**beta-glucosidase (Os03g0749500) in Oryza sativa**

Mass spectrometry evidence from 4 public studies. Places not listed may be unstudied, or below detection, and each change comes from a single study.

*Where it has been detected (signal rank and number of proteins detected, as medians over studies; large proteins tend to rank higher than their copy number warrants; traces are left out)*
seedling	no. 450 of 4200 (1 study)
seed	no. 570 of 6000 (1 study)
leaf	no. 1200 of 7800 (3 studies, 890 to 2500)

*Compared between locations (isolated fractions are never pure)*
Oryza sativa; seed vs leaf: 2.9x higher (n=3)